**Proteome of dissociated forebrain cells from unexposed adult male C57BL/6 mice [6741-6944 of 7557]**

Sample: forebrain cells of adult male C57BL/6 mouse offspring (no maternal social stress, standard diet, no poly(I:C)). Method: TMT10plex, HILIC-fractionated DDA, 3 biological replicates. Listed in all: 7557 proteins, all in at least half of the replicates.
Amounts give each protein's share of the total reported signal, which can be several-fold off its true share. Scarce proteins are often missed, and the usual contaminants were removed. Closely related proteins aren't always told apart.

Ccs – Copper chaperone for superoxide dismutase: 5.7 ppm
Fam184a – Family with sequence similarity 184, member A: 5.7 ppm
Tm7sf3 – Transmembrane 7 superfamily member 3: 5.7 ppm
Cd34 – Hematopoietic progenitor cell antigen CD34: 5.7 ppm
Npas3 – Neuronal PAS domain-containing protein 3: 5.7 ppm
Ttc21b – Tetratricopeptide repeat protein 21B: 5.7 ppm
Phrf1 – PHD and RING finger domain-containing protein 1: 5.7 ppm
Ifi202 – Interferon-activable protein 202: 5.7 ppm
Lrmda – Leucine-rich melanocyte differentiation-associated protein: 5.7 ppm
Mindy4 – Probable ubiquitin carboxyl-terminal hydrolase MINDY-4: 5.7 ppm
Brf1 – Transcription factor IIIB 90 kDa subunit: 5.7 ppm
Mif4gd – MIF4G domain-containing protein: 5.7 ppm
Tctn2 – Tectonic-2: 5.7 ppm
Qpctl – Glutaminyl-peptide cyclotransferase-like protein: 5.7 ppm
Mettl17 – Ribosome assembly protein METTL17, mitochondrial: 5.7 ppm
Ap1g2 – AP-1 complex subunit gamma-like 2: 5.6 ppm
Prkaa2 – 5'-AMP-activated protein kinase catalytic subunit alpha-2: 5.6 ppm
Patz1/Maz – POZ (BTB) and AT hook-containing zinc finger 1: 5.6 ppm
Frmd5 – FERM domain-containing protein 5: 5.6 ppm
Rab36 – Ras-related protein Rab-36: 5.6 ppm
Vezt – Vezatin: 5.6 ppm
Frmd4b – FERM domain-containing protein 4B: 5.6 ppm
Ctdsp1 – Carboxy-terminal domain RNA polymerase II polypeptide A small phosphatase 1: 5.6 ppm
Naip2 – Baculoviral IAP repeat-containing protein 1b: 5.6 ppm
Rnf126 – E3 ubiquitin-protein ligase RNF126: 5.6 ppm
Lsm1 – U6 snRNA-associated Sm-like protein LSm1: 5.6 ppm
Rnf185 – E3 ubiquitin-protein ligase RNF185: 5.6 ppm
Dcp1a – mRNA-decapping enzyme 1A: 5.5 ppm
Bod1 – Biorientation of chromosomes in cell division protein 1: 5.5 ppm
Epc1/Epc2 – Enhancer of polycomb homolog 1: 5.5 ppm
Mindy3 – Ubiquitin carboxyl-terminal hydrolase MINDY-3: 5.5 ppm
Cdk12 – Cyclin-dependent kinase 12: 5.5 ppm
Lyrm7 – Complex III assembly factor LYRM7: 5.5 ppm
Gpatch1 – G patch domain-containing protein 1: 5.5 ppm
Cyp4v2 – Cytochrome P450 4V2: 5.5 ppm
Ccnt2 – Cyclin-T2: 5.5 ppm
Rab33a – Ras-related protein Rab-33A: 5.5 ppm
Leng8 – Leukocyte receptor cluster member 8 homolog: 5.5 ppm
Mks1 – Tectonic-like complex member MKS1: 5.5 ppm
Itih4 – Inter alpha-trypsin inhibitor, heavy chain 4: 5.5 ppm
Pitpnm3 – Membrane-associated phosphatidylinositol transfer protein 3: 5.5 ppm
Rab29 – Ras-related protein Rab-7L1: 5.5 ppm
Pold4 – DNA polymerase delta subunit 4: 5.5 ppm
Utp4 – U3 small nucleolar RNA-associated protein 4 homolog: 5.5 ppm
Nrbf2 – Nuclear receptor-binding factor 2: 5.5 ppm
Fam118a – Protein FAM118A: 5.5 ppm
Rbm34 – RNA-binding protein 34: 5.5 ppm
Lamp1 – Lysosome-associated membrane glycoprotein 1: 5.5 ppm
Kcnq2 – Potassium voltage-gated channel subfamily KQT member 2: 5.5 ppm
Arrdc1 – Arrestin domain-containing protein 1: 5.5 ppm
Fyb1 – FYN-binding protein 1: 5.4 ppm
Gnb4 – Guanine nucleotide-binding protein subunit beta-4: 5.4 ppm
Slc1a5 – Neutral amino acid transporter B(0): 5.4 ppm
Steap1 – STEAP1 protein: 5.4 ppm
Kcmf1 – E3 ubiquitin-protein ligase KCMF1: 5.4 ppm
Necab1 – N-terminal EF-hand calcium-binding protein 1: 5.4 ppm
Gpr89 – Golgi pH regulator: 5.4 ppm
Srgap1 – SLIT-ROBO Rho GTPase-activating protein 1: 5.4 ppm
Pole3 – DNA polymerase epsilon subunit 3: 5.4 ppm
Csnk1g1 – Casein kinase I isoform gamma-1: 5.4 ppm
Abcc8 – ATP-binding cassette sub-family C member 8: 5.4 ppm
Ogg1 – N-glycosylase/DNA lyase: 5.4 ppm
Slc26a6 – Solute carrier family 26 member 6: 5.4 ppm
Brat1 – Integrator complex assembly factor BRAT1: 5.4 ppm
Atxn1l – Ataxin-1-like: 5.4 ppm
Ski – Ski oncogene: 5.4 ppm
Haus1 – HAUS augmin-like complex subunit 1: 5.4 ppm
Ube3b – Ubiquitin-protein ligase E3B: 5.4 ppm
Lpxn – Leupaxin: 5.3 ppm
Ercc1 – DNA excision repair protein ERCC-1: 5.3 ppm
Serpina1e – Alpha-1-antitrypsin 1-5: 5.3 ppm
Arhgef40 – Rho guanine nucleotide exchange factor 40: 5.3 ppm
Ccdc162 – Coiled-coil domain-containing protein 162: 5.3 ppm
Natd1 – Protein NATD1: 5.3 ppm
Tyw3 – tRNA wybutosine-synthesizing protein 3 homolog: 5.3 ppm
Ankrd50 – Ankyrin repeat domain 50: 5.3 ppm
Ppp1r11 – E3 ubiquitin-protein ligase PPP1R11: 5.3 ppm
Mettl13 – eEF1A lysine and N-terminal methyltransferase: 5.3 ppm
Rbp2 – Retinol-binding protein 2: 5.3 ppm
Eeig2 – EEIG family member 2: 5.3 ppm
Tmem72 – Transmembrane protein 72: 5.3 ppm
Fam32a – Protein FAM32A: 5.3 ppm
Rpgr – X-linked retinitis pigmentosa GTPase regulator: 5.3 ppm
Osbpl10 – Oxysterol-binding protein-related protein 10: 5.3 ppm
Kctd1 – Potassium channel tetramerisation domain containing 1: 5.2 ppm
Icmt – Protein-S-isoprenylcysteine O-methyltransferase: 5.2 ppm
Eva1b – Protein eva-1 homolog B: 5.2 ppm
Fgd6 – FYVE, RhoGEF and PH domain-containing protein 6: 5.2 ppm
Cep57 – Centrosomal protein of 57 kDa: 5.2 ppm
Ccdc71 – Coiled-coil domain-containing protein 71: 5.2 ppm
Fam133b – Protein FAM133B: 5.2 ppm
Gmip – GEM-interacting protein: 5.2 ppm
Fbxo41 – F-box only protein 41: 5.2 ppm
D430041D05Rik – RIKEN cDNA D430041D05 gene: 5.2 ppm
Ercc2 – General transcription and DNA repair factor IIH helicase subunit XPD: 5.2 ppm
Bad – Bcl2-associated agonist of cell death: 5.2 ppm
Q9CRC3 – UPF0235 protein C15orf40 homolog: 5.2 ppm
Tcaf1 – TRPM8 channel-associated factor 1: 5.2 ppm
Spats2 – Spermatogenesis-associated serine-rich protein 2: 5.2 ppm
Ubtd1/Ubtd2 – Ubiquitin domain-containing protein 1: 5.2 ppm
Penk – Proenkephalin-A: 5.2 ppm
Dok1 – Docking protein 1: 5.2 ppm
Unkl – Putative E3 ubiquitin-protein ligase UNKL: 5.2 ppm
Grb14 – Growth factor receptor-bound protein 14: 5.2 ppm
Fads3 – Fatty acid desaturase 3: 5.2 ppm
Slc17a5 – Sialin: 5.2 ppm
Phf20l1 – PHD finger protein 20-like protein 1: 5.2 ppm
Carmil2 – Capping protein, Arp2/3 and myosin-I linker protein 2: 5.2 ppm
Ciz1 – CDKN1A interacting zinc finger protein 1: 5.2 ppm
Dctpp1 – dCTP pyrophosphatase 1: 5.2 ppm
Pfkfb4 – 6-phosphofructo-2-kinase/fructose-2,6-bisphosphatase 4: 5.2 ppm
Cfap144 – Cilia- and flagella-associated protein 144: 5.1 ppm
Rundc3a – RUN domain-containing protein 3A: 5.1 ppm
Thsd1 – Thrombospondin type-1 domain-containing protein 1: 5.1 ppm
Snx29 – Sorting nexin-29: 5.1 ppm
Fam193a – Protein FAM193A: 5.1 ppm
Tut1 – Speckle targeted PIP5K1A-regulated poly(A) polymerase: 5.1 ppm
Chd7 – Chromodomain-helicase-DNA-binding protein 7: 5.1 ppm
Tmem47 – Transmembrane protein 47: 5.1 ppm
Tcf12 – Transcription factor 12: 5.1 ppm
Shpk – Sedoheptulokinase: 5.1 ppm
Ppp2r2c – Serine/threonine-protein phosphatase 2A 55 kDa regulatory subunit B gamma isoform: 5.1 ppm
Fes – Tyrosine-protein kinase Fes/Fps: 5.1 ppm
Pard6b – Partitioning defective 6 homolog beta: 5.1 ppm
Spin1 – Spindlin-1: 5.1 ppm
Prmt9 – Protein arginine N-methyltransferase 9: 5.1 ppm
Sybu – Syntabulin: 5.1 ppm
Svop – Synaptic vesicle 2-related protein: 5.1 ppm
Tnfaip3 – Tumor necrosis factor alpha-induced protein 3: 5.1 ppm
Xirp1 – Xin actin-binding repeat-containing protein 1: 5.1 ppm
Alms1 – Centrosome-associated protein ALMS1: 5.1 ppm
Lrrc8d – Volume-regulated anion channel subunit LRRC8D: 5.1 ppm
Imp3 – U3 small nucleolar ribonucleoprotein protein IMP3: 5.1 ppm
Znf276 – Zinc finger protein 276: 5.1 ppm
Wipf1 – WAS/WASL-interacting protein family member 1: 5 ppm
Pgam2 – Phosphoglycerate mutase 2: 5 ppm
Olig1 – Oligodendrocyte transcription factor 1: 5 ppm
Trmu – Mitochondrial tRNA-specific 2-thiouridylase 1: 5 ppm
Pomk – Protein O-mannose kinase: 5 ppm
Rbm15b – Putative RNA-binding protein 15B: 5 ppm
Sqle – Squalene monooxygenase: 5 ppm
Irf5 – Interferon regulatory factor 5: 5 ppm
Grm8 – Metabotropic glutamate receptor 8: 5 ppm
Cyb561 – Transmembrane ascorbate-dependent reductase CYB561: 5 ppm
Pid1 – PTB-containing, cubilin and LRP1-interacting protein: 5 ppm
Sh2d3c – SH2 domain-containing protein 3C: 5 ppm
Ttc7a – Tetratricopeptide repeat protein 7A: 5 ppm
Atxn1 – Ataxin-1: 5 ppm
Mgrn1 – E3 ubiquitin-protein ligase MGRN1: 5 ppm
Dnajb14 – DnaJ homolog subfamily B member 14: 5 ppm
Znrf2 – E3 ubiquitin-protein ligase ZNRF2: 5 ppm
Kctd10/Tnfaip1/Kctd13 – BTB/POZ domain-containing adapter for CUL3-mediated RhoA degradation protein 3: 5 ppm
Adgrl1 – Adhesion G protein-coupled receptor L1: 5 ppm
Rspry1 – RING finger and SPRY domain-containing protein 1: 5 ppm
Vcf2 – VCP nuclear cofactor family member 2: 5 ppm
Snx25 – Sorting nexin-25: 5 ppm
Layn – Layilin: 4.9 ppm
Limk1 – LIM domain kinase 1: 4.9 ppm
Rrp7a – Ribosomal RNA-processing protein 7 homolog A: 4.9 ppm
Fhad1 – Forkhead-associated domain-containing protein 1: 4.9 ppm
Cbll1 – E3 ubiquitin-protein ligase Hakai: 4.9 ppm
Vamp5 – Vesicle-associated membrane protein 5: 4.9 ppm
Sh2d4b – SH2 domain-containing protein 4B: 4.9 ppm
Ero1b – ERO1-like protein beta: 4.9 ppm
Ing1 – Inhibitor of growth protein 1: 4.9 ppm
Kif27 – Kinesin-like protein KIF27: 4.9 ppm
Hirip3 – HIRA-interacting protein 3: 4.9 ppm
Kri1 – Protein KRI1 homolog: 4.9 ppm
Fuz – Protein fuzzy homolog: 4.9 ppm
Slc1a1 – Excitatory amino acid transporter 3: 4.9 ppm
Ehmt1 – Histone-lysine N-methyltransferase EHMT1: 4.9 ppm
Slc28a3 – Solute carrier family 28 member 3: 4.9 ppm
AW551984 – von Willebrand factor A domain-containing protein 5A: 4.9 ppm
Saysd1 – SAYSvFN domain-containing protein 1: 4.9 ppm
Pex6 – Peroxisomal ATPase PEX6: 4.8 ppm
Lrp2 – Low-density lipoprotein receptor-related protein 2: 4.8 ppm
Mga – MAX gene-associated protein: 4.8 ppm
Szt2 – KICSTOR complex protein SZT2: 4.8 ppm
Fcgr3 – Low affinity immunoglobulin gamma Fc region receptor III: 4.8 ppm
Heca – Hdc homolog, cell cycle regulator: 4.8 ppm
Pik3r6 – Phosphoinositide 3-kinase regulatory subunit 6: 4.8 ppm
Cnnm1 – Metal transporter CNNM1: 4.8 ppm
Zbtb4 – Zinc finger and BTB domain-containing protein 4: 4.8 ppm
Asah2 – Neutral ceramidase: 4.8 ppm
Deptor – DEP domain-containing mTOR-interacting protein: 4.8 ppm
Rap1b – Ras-related protein Rap-1b: 4.8 ppm
Pmvk – Phosphomevalonate kinase: 4.8 ppm
Poc1b – POC1 centriolar protein homolog B: 4.8 ppm
Sipa1l3 – Signal-induced proliferation-associated 1-like protein 3: 4.8 ppm
Noa1 – Nitric oxide-associated protein 1: 4.8 ppm
Cmip – C-Maf-inducing protein: 4.8 ppm
Fgfr1op2 – FGFR1 oncogene partner 2 homolog: 4.8 ppm
Gpat4 – Glycerol-3-phosphate acyltransferase 4: 4.7 ppm
Ripk2 – Receptor-interacting serine/threonine-protein kinase 2: 4.7 ppm
Grm5 – Metabotropic glutamate receptor 5: 4.7 ppm
Crb2 – Protein crumbs homolog 2: 4.7 ppm
Ptprf – Receptor-type tyrosine-protein phosphatase F: 4.7 ppm
Nek10 – Serine/threonine-protein kinase Nek10: 4.7 ppm
Hoga1 – 4-hydroxy-2-oxoglutarate aldolase, mitochondrial: 4.7 ppm
Fam174a – Membrane protein FAM174A: 4.7 ppm
Rims2 – Regulating synaptic membrane exocytosis protein 2: 4.7 ppm
Ap4e1 – AP-4 complex subunit epsilon-1: 4.7 ppm
Dph1 – 2-(3-amino-3-carboxypropyl)histidine synthase subunit 1: 4.7 ppm
Nek4 – Serine/threonine-protein kinase Nek4: 4.7 ppm